## Pcdhgb7 – Protocadherin gamma B7 in Mus musculus [Q91XX3]

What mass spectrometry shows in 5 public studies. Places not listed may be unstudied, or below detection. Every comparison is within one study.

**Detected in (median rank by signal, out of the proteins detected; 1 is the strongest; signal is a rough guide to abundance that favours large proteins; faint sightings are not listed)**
  cortico-hippocampal neurons: no. 2200 of 4000 (1 study)
  striatum: no. 4800 of 7800 (1 study)
  brain: no. 5700 of 9900 (1 study)
  kidney glomerulus: no. 5800 of 8800 (1 study)
  primary neurons: no. 6100 of 9200 (1 study)